Chlorocebus sabaeus Dyskerin pseudouridine synthase 1 (DKC1) [A0A0D9R303]

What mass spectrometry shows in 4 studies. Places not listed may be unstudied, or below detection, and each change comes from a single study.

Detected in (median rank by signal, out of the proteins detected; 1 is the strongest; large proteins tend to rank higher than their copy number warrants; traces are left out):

* COS-7 cells | no. 1600 of 7900 (1 study)
* Vero E6 cells (Chlorocebus sabaeus with Severe acute respiratory syndrome coronavirus 2) | no. 1400 of 4400 (3 studies, 770 to 3200)
* Vero E6 cells | no. 3300 of 6100 (1 study)